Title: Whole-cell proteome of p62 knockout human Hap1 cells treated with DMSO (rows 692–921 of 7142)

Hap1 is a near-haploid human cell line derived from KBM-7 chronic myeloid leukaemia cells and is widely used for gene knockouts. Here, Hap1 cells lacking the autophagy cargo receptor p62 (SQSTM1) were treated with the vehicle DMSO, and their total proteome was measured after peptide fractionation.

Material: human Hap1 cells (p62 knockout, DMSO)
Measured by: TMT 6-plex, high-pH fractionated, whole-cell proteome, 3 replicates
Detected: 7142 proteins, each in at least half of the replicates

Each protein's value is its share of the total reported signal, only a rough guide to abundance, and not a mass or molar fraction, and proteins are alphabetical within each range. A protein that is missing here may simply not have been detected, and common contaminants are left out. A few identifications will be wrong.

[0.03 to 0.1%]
ABCC1
ABCF2
ACOT7
ACSL3
ACTC1/ACTG2/ACTA2/…
ADH5
ALDH7A1
ALYREF
ANP32B
APEX1
ATP1B3
ATP5PB
BASP1
BICD2
BRD4
BRIX1
BSG
BUB3
BZW1
CALM3/CALM2/CALM1
CBS
CBX3
CCAR2
CDK1
CHCHD3
CHORDC1
CKAP2
CLASP2
CLPX
CPNE3
CTNND1
CTTN
DDX19A/DDX19B
DDX54
DDX6
DNAJA2
DNAJC8
DNM2
DPYSL5
EIF1AX/EIF1AY
EIF2B1
EIF3M
EIF4A3
EIF4H
ELOA
EPS15L1
ESF1
ETFB
EXOSC10
FAF2
FH
FKBP3
FLOT1
FNDC3A
G3BP2
GALNT2
GEMIN5
GOLIM4
GSR
GSTO1
H1-3
H1-4
HELLS
HM13
HSD17B12
IDE
IGF2BP3
KDM1A
KIF2C
KRR1
LBR
LUC7L3
MACF1
MANF
MCMBP
MECP2
MPRIP
MTA2
MTHFD1L
NAPA
NCAPH
NDC80
NEMF
NKRF
NOP14
NSF
NSFL1C
NUP155
NUP214
OGA
PAWR
PHB1
PHB2
PHF3
PHF6
PITPNB
PLXNB2
PNPT1
PPID
PPIF
PPP5C
PRKACA
PRKCSH
PRPF19
PSMD6
PSME1
PTMA
RAB10
RAB11FIP1
RAB5C
RAI14
RB1
RBM14
RNF20
RNF40
RPL12
RPL21
RPL28
RPLP0/RPLP0P6
RPS11
RPS13
RPS17
RPS9
RRM2
RRP9
SACS
SF3A3
SGO2
SIN3A
SMARCC2
SNRNP70
SNX1
SPAG9
SPART
SPCS2
SPTBN2
STAG2
SUCLG2
SUGP2
SUN1
TACC3
TBCD
TFAM
THOC1
TNPO1
TRMT10C
UGDH
VPS35
WARS1
WBP11
WNK1
YBX1
YY1
ZC3H13
ZMYM3
ZNF512

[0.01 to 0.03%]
ADNP
AGPS
ANXA1
API5
AQR
ARPC2
ATP11C
ATXN10
BIRC6
BZW2
CDCA2
CENPE
CLIC4
CPT1A
CRMP1
CTPS1
CUX1
DENR
DIDO1
EFL1
EMC1
ETFA
FAM50A
FARSA
GFM1
GLUD1
GNL3
GPC3
GRSF1
GTF2F1
KDM3B
KNOP1
LIG3
LPCAT1
MAP7D3
MAT2A
MYL6
NAP1L4
NIPBL
NOC3L
NUP188
NUP50
PHIP
PPP1R10
PRMT5
PSMA3
PSMB7
PSMD4
PSME4
PTBP1
RAB1A
RPL35
RPS14
RPS5
SBDS
SCRN1
SEC13
SGTA
SKIC3
SLC25A24
SMARCA1
SMPD4
SRP72
STT3A
TAF15
TALDO1
TBL2
TPT1
TRIM25
UBA6
UBE2O
UPF3B
VAPB
XPO7